# Putative neutral sphingomyelinase (T27F6.6), Caenorhabditis elegans

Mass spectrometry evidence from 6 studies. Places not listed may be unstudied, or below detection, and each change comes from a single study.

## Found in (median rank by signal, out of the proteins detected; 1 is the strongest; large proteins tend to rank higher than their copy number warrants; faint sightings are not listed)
young adult	rank 2700 of 5400 (1 study)
whole animal	rank 3300 of 6000 (1 study)
whole organism	rank 3300 of 5300 (1 study)
whole body	rank 3400 of 5200 (3 studies, 2800 to 3500)
L4 larva	rank 4000 of 6000 (1 study)

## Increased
adult day 12 vs adult day 2, both control RNAi — whole adult Caenorhabditis elegans worms fed E. coli HT115 — 1.6x (n=5)